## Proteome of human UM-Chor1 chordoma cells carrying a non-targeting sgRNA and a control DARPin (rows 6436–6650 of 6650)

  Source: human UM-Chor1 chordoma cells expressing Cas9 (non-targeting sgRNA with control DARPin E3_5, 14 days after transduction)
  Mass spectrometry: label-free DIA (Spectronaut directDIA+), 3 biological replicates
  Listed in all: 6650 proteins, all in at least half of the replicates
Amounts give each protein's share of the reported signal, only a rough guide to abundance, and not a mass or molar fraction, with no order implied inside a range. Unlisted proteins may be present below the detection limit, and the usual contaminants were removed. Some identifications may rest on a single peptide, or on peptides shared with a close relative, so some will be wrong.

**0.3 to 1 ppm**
  ALKBH8 – tRNA (carboxymethyluridine(34)-5-O)-methyltransferase ALKBH8
  APPBP2 – Amyloid protein-binding protein 2
  B4GALT3 – Beta-1,4-galactosyltransferase 3
  C1orf159 – Uncharacterized protein C1orf159
  C1orf43 – Protein C1orf43
  C2CD2 – C2 domain-containing protein 2
  CAAP1 – Caspase activity and apoptosis inhibitor 1
  CACUL1 – CDK2-associated and cullin domain-containing protein 1
  CCDC186 – Coiled-coil domain-containing protein 186
  CCDC61 – Centrosomal protein CCDC61
  CCDC82 – Coiled-coil domain-containing protein 82
  CCDC90B – Coiled-coil domain-containing protein 90B, mitochondrial
  CCNQ – Cyclin-Q
  CD99 – CD99 antigen
  CDK5RAP1 – Mitochondrial tRNA methylthiotransferase CDK5RAP1
  COMMD6 – COMM domain-containing protein 6
  COQ9 – Ubiquinone biosynthesis protein COQ9, mitochondrial
  CTDSPL2 – CTD small phosphatase-like protein 2
  CTNS – Cystinosin
  CUX2 – Homeobox protein cut-like 2
  DAND5 – DAN domain family member 5
  DNAH8 – Dynein axonemal heavy chain 8
  DNAJB5 – DnaJ homolog subfamily B member 5
  DVL1 – Segment polarity protein dishevelled homolog DVL-1
  EPB41L4B – Band 4.1-like protein 4B
  ERCC1 – DNA excision repair protein ERCC-1
  ERCC5 – DNA excision repair protein ERCC-5
  ETS1 – Protein C-ets-1
  FBXO21 – F-box only protein 21
  FIGN – Fidgetin
  FLVCR1 – Choline/ethanolamine transporter FLVCR1
  FMOD – Fibromodulin
  FZD7 – Frizzled-7
  GGNBP2 – Gametogenetin-binding protein 2
  GRK4 – G protein-coupled receptor kinase 4
  GRK5 – G protein-coupled receptor kinase 5
  GTDC1 – tRNA-queuosine alpha-mannosyltransferase
  GXYLT2 – Glucoside xylosyltransferase 2
  HSPG2 – Basement membrane-specific heparan sulfate proteoglycan core protein
  HYAL2 – Hyaluronidase-2
  ICA1 – Islet cell autoantigen 1
  IFT74 – Intraflagellar transport protein 74 homolog
  IQSEC2 – IQ motif and SEC7 domain-containing protein 2
  JADE1 – Protein Jade-1
  KBTBD4 – Kelch repeat and BTB domain-containing protein 4
  KLF16 – Krueppel-like factor 16
  LRRC41 – Leucine-rich repeat-containing protein 41
  MAFK – Transcription factor MafK
  MAP2 – Microtubule-associated protein 2
  MAP2K6 – Dual specificity mitogen-activated protein kinase kinase 6
  MAP4K3 – Mitogen-activated protein kinase kinase kinase kinase 3
  MERTK – Tyrosine-protein kinase Mer
  MFSD9 – Major facilitator superfamily domain-containing protein 9
  MIA2 – Melanoma inhibitory activity protein 2
  MOSPD3 – Motile sperm domain-containing protein 3
  MT2A – Metallothionein-2
  N4BP1 – NEDD4-binding protein 1
  NAPEPLD – N-acyl-phosphatidylethanolamine-hydrolyzing phospholipase D
  NDUFA3 – NADH dehydrogenase [ubiquinone] 1 alpha subcomplex subunit 3
  NEURL4 – Neuralized-like protein 4
  NFIA – Nuclear factor 1 A-type
  NLRP1 – NACHT, LRR and PYD domains-containing protein 1
  NSMAF – Protein FAN
  PAN2 – PAN2-PAN3 deadenylation complex catalytic subunit PAN2
  PAQR4 – Progestin and adipoQ receptor family member 4
  PARD3B – Partitioning defective 3 homolog B
  PCDH1 – Protocadherin-1
  POLA1 – DNA polymerase alpha catalytic subunit
  POLR2D – DNA-directed RNA polymerase II subunit RPB4
  POT1 – Protection of telomeres protein 1
  PWWP2A – PWWP domain-containing protein 2A
  RBMXL1 – RNA binding motif protein, X-linked-like-1
  RBP3 – Retinol-binding protein 3
  ROGDI – Protein rogdi homolog
  SCYL3 – Protein-associating with the carboxyl-terminal domain of ezrin
  SEMA3C – Semaphorin-3C
  SETMAR – Histone-lysine N-methyltransferase SETMAR
  SH3TC2 – SH3 domain and tetratricopeptide repeat-containing protein 2
  SIK2 – Serine/threonine-protein kinase SIK2
  SLC22A4 – Solute carrier family 22 member 4
  SMIM11 – Small integral membrane protein 11
  SNAPC1 – snRNA-activating protein complex subunit 1
  SNX25 – Sorting nexin-25
  STK16 – Serine/threonine-protein kinase 16
  SUSD5 – Sushi domain-containing protein 5
  SZT2 – KICSTOR complex protein SZT2
  TAB2 – TGF-beta-activated kinase 1 and MAP3K7-binding protein 2
  TBC1D25 – TBC1 domain family member 25
  TERT – Telomerase reverse transcriptase
  TLE7 – Transducin-like enhancer protein 7
  TMEM161B – Transmembrane protein 161B
  TNFAIP8L1 – Tumor necrosis factor alpha-induced protein 8-like protein 1
  TNFSF9 – Tumor necrosis factor ligand superfamily member 9
  TRAF1 – TNF receptor-associated factor 1
  TTK – Dual specificity protein kinase TTK
  TXN2 – Thioredoxin, mitochondrial
  TXNDC11 – Thioredoxin domain-containing protein 11
  TXNRD3 – Thioredoxin reductase 3
  TYSND1 – Peroxisomal leader peptide-processing protease
  UACA – Uveal autoantigen with coiled-coil domains and ankyrin repeats
  USP30 – Ubiquitin carboxyl-terminal hydrolase 30
  WDFY3 – WD repeat and FYVE domain-containing protein 3
  WHR1 – Winged helix repair factor 1
  WSB2 – WD repeat and SOCS box-containing protein 2
  WTIP – Wilms tumor protein 1-interacting protein
  ZFP64 – Zinc finger protein 64
  ZNF217 – Zinc finger protein 217
  ZNF503 – Zinc finger protein 503

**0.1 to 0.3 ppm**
  AASS – Alpha-aminoadipic semialdehyde synthase, mitochondrial
  ACOT1 – Acyl-coenzyme A thioesterase 1
  ADCY3 – Adenylate cyclase type 3
  ATF7 – Cyclic AMP-dependent transcription factor ATF-7
  BANP – Protein BANP
  C8orf76 – Uncharacterized protein C8orf76
  CBX6 – Chromobox protein homolog 6
  CLCN5 – H(+)/Cl(-) exchange transporter 5
  CLIP3 – CAP-Gly domain-containing linker protein 3
  CLK4 – Dual specificity protein kinase CLK4
  COQ8A – Atypical kinase COQ8A, mitochondrial
  EDRF1 – Erythroid differentiation-related factor 1
  ERN1 – Serine/threonine-protein kinase/endoribonuclease IRE1
  FAM124A – Protein FAM124A
  FAM53C – Protein FAM53C
  FBXO44 – F-box only protein 44
  FEM1C – Protein fem-1 homolog C
  GATAD1 – GATA zinc finger domain-containing protein 1
  HMGXB4 – HMG domain-containing protein 4
  IFT56 – Intraflagellar transport protein 56
  ING1 – Inhibitor of growth protein 1
  KMT2D – Histone-lysine N-methyltransferase 2D
  KPNA5 – Importin subunit alpha-6
  LATS1 – Serine/threonine-protein kinase LATS1
  LEPROT – Leptin receptor gene-related protein
  LSM10 – U7 snRNA-associated Sm-like protein LSm10
  MAGED1 – Melanoma-associated antigen D1
  MIDEAS – Mitotic deacetylase-associated SANT domain protein
  MKNK1 – MAP kinase-interacting serine/threonine-protein kinase 1
  MLLT3 – Protein AF-9
  MPEG1 – Macrophage-expressed gene 1 protein
  MPP2 – MAGUK p55 subfamily member 2
  MRTFB – Myocardin-related transcription factor B
  MYO1A – Unconventional myosin-Ia
  N4BP3 – NEDD4-binding protein 3
  NEK1 – Serine/threonine-protein kinase Nek1
  OSBPL10 – Oxysterol-binding protein-related protein 10
  PCDHGA6 – Protocadherin gamma-A6
  PDE1C – Dual specificity calcium/calmodulin-dependent 3',5'-cyclic nucleotide phosphodiesterase 1C
  PNMA1 – Paraneoplastic antigen Ma1
  PPP3R1 – Calcineurin subunit B type 1
  PRICKLE2 – Prickle-like protein 2
  PSRC1 – Proline/serine-rich coiled-coil protein 1
  PUS10 – tRNA pseudouridine synthase Pus10
  RAB3IP – Rab-3A-interacting protein
  RAB5IF – GEL complex subunit OPTI
  RAPGEF6 – Rap guanine nucleotide exchange factor 6
  RFNG – Beta-1,3-N-acetylglucosaminyltransferase radical fringe
  RGPD8 – RANBP2-like and GRIP domain-containing protein 8
  SERF2 – Small EDRK-rich factor 2
  SFR1 – Swi5-dependent recombination DNA repair protein 1 homolog
  SGK1 – Serine/threonine-protein kinase Sgk1
  SLC39A10 – Zinc transporter ZIP10
  SP140L – Nuclear body protein SP140-like protein
  SPC24 – Kinetochore protein Spc24
  ST6GAL1 – Beta-galactoside alpha-2,6-sialyltransferase 1
  TAF5L – TAF5-like RNA polymerase II p300/CBP-associated factor-associated factor 65 kDa subunit 5L
  TBCK – TBC domain-containing protein kinase-like protein
  TEX261 – Protein TEX261
  TICAM1 – TIR domain-containing adapter molecule 1
  TIMM9 – Mitochondrial import inner membrane translocase subunit Tim9
  TMEM255B – Transmembrane protein 255B
  TMEM9 – Proton-transporting V-type ATPase complex assembly regulator TMEM9
  TMTC4 – Protein O-mannosyl-transferase TMTC4
  TP53 – Cellular tumor antigen p53
  TRAFD1 – TRAF-type zinc finger domain-containing protein 1
  TRIM16L – Tripartite motif-containing protein 16-like protein
  TSPAN31 – Tetraspanin-31
  UQCC6 – Ubiquinol-cytochrome c reductase complex assembly factor 6
  VEZT – Vezatin
  WDCP – WD repeat and coiled-coil-containing protein
  YAE1 – Protein YAE1 homolog
  YAF2 – YY1-associated factor 2
  ZBTB7A – Zinc finger and BTB domain-containing protein 7A
  ZDHHC14 – Palmitoyltransferase ZDHHC14
  ZDHHC2 – Palmitoyltransferase ZDHHC2
  ZFYVE28 – Lateral signaling target protein 2 homolog
  ZNF277 – Zinc finger protein 277
  ZNF416 – Zinc finger protein 416
  ZNF555 – Zinc finger protein 555
  ZSCAN21 – Zinc finger and SCAN domain-containing protein 21

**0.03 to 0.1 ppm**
  AMBRA1 – Activating molecule in BECN1-regulated autophagy protein 1
  ANKRD16 – Ankyrin repeat domain-containing protein 16
  ANKRD33B – Ankyrin repeat domain-containing protein 33B
  BLK – Tyrosine-protein kinase Blk
  BRF1 – Transcription factor IIIB 90 kDa subunit
  C18orf21 – UPF0711 protein C18orf21
  DEPTOR – DEP domain-containing mTOR-interacting protein
  DLG2 – Disks large homolog 2
  DPF1 – Zinc finger protein neuro-d4
  E2F3 – Transcription factor E2F3
  FBXL17 – F-box/LRR-repeat protein 17
  GMCL1 – Germ cell-less protein-like 1
  LGR5 – Leucine-rich repeat-containing G-protein coupled receptor 5
  MDFIC – MyoD family inhibitor domain-containing protein
  PLCL1 – Inactive phospholipase C-like protein 1
  POLK – DNA polymerase kappa
  PTP4A2 – Protein tyrosine phosphatase type IVA 2
  SELENOW – Selenoprotein W
  SESN1 – Sestrin-1
  SMCO4 – Single-pass membrane and coiled-coil domain-containing protein 4
  TMEM39A – Transmembrane protein 39A
  UBR3 – E3 ubiquitin-protein ligase UBR3

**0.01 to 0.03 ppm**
  GMCL2 – Germ cell-less protein-like 2
  PDSS1 – All trans-polyprenyl-diphosphate synthase PDSS1
  SMARCD3 – SWI/SNF-related matrix-associated actin-dependent regulator of chromatin subfamily D member 3

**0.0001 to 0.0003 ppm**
  ZNF571 – Zinc finger protein 571